PLEOSDRAFT_1109120 – Thioredoxin domain-containing protein, Pleurotus ostreatus

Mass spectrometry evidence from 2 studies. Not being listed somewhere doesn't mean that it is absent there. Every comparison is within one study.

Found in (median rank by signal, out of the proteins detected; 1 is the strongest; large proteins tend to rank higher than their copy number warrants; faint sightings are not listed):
  cultured cells | no. 940 of 3500 (2 studies, 480 to 1400)

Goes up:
  xylose only vs glucose only as carbon source, in Pleurotus ostreatus mycelium grown in submerged culture: 1.8x (n=2)
  70% glucose/30% xylose vs glucose only as carbon source, in Pleurotus ostreatus mycelium grown in submerged culture: 1.7x (n=2)
  30% glucose/70% xylose vs glucose only as carbon source, in Pleurotus ostreatus mycelium grown in submerged culture: 2.2x (n=2)